I79_004464 Dynein light intermediate chain, Cricetulus griseus

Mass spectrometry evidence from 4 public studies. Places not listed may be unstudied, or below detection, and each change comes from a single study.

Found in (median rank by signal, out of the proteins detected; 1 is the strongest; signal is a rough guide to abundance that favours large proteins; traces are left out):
- CHO-K1 cells: rank 1100 of 4400 (3 studies, 750 to 1100)
- CHO-K1GS cells: rank 1600 of 4700 (1 study)

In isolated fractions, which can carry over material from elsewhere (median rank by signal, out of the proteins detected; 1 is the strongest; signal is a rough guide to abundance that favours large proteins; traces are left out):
- CHO cells, subcellular fractions pooled: rank 1300 of 4600 (1 study)